**Large ribosomal subunit protein eL14y (RPL14B), Arabidopsis thaliana**

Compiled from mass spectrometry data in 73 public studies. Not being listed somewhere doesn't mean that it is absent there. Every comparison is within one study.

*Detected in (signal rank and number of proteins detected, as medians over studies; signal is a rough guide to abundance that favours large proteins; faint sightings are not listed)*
mature pollen [#110 of 3700 (1 study)]
embryo [#93 of 1900 (1 study)]
seed [#160 of 4600 (2 studies, 130 to 200)]
dry seed [#150 of 2800 (1 study)]
cultured cells [#180 of 3500 (3 studies, 150 to 260)]
root [#250 of 5700 (6 studies, 79 to 290)]
whole plant [#250 of 4600 (5 studies, 72 to 280)]
cell suspension culture [#280 of 4800 (1 study)]
seedling (Arabidopsis thaliana with Actinacidiphila bryophytorum) [#230 of 2400 (1 study)]
shoot [#320 of 4400 (5 studies, 180 to 970)]
seedling (Arabidopsis thaliana with Actinacidiphila cocklensis) [#290 of 2400 (1 study)]
seedling [#380 of 3800 (20 studies, middle half 220 to 560)]
rosette [#370 of 3100 (4 studies, 240 to 610)]
leaf [#350 of 2300 (16 studies, middle half 240 to 480)]
leaf epidermis (Arabidopsis thaliana with Fusarium graminearum) [#890 of 3600 (1 study)]
leaf epidermis [#1200 of 3700 (1 study)]

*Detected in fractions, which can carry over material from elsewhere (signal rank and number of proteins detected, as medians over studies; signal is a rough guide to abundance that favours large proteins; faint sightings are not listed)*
seed, monosomes [#57 of 6300 (1 study)]
leaf, membranes [#76 of 2600 (1 study)]
root, plasma membrane [#140 of 4800 (1 study)]
seed, polysomes [#200 of 5300 (1 study)]
cultured cells, clathrin-coated vesicles [#170 of 3400 (1 study)]
rosette, apoplast [#93 of 820 (1 study)]
leaf, thylakoid membranes [#150 of 2000 (1 study)]
inflorescence, nuclei-enriched extract [#200 of 3200 (1 study)]
leaf, cell wall [#170 of 2300 (1 study)]
cell suspension culture, soluble fraction [#410 of 6000 (1 study)]
leaf, Golgi apparatus [#150 of 730 (1 study)]
pollen, mitochondria [#220 of 880 (1 study)]
hypocotyl, membranes [#240 of 910 (1 study)]
chloroplasts [#580 of 3700 (1 study)]

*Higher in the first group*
leaves of 5-week-old Arabidopsis thaliana Col-0 plants; 8 h high light vs normal light: 1.8-fold (n=4)
seeds of Arabidopsis thaliana Col-0; 72 h vs 48 h after imbibition: 1.5-fold (n=3)

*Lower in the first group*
seeds of Arabidopsis thaliana accession Cvi-0 vs seeds of Arabidopsis thaliana accession Col-0; Cvi-0 vs Col-0, imbibed seeds, polysomal fraction: 3.1-fold (n=3)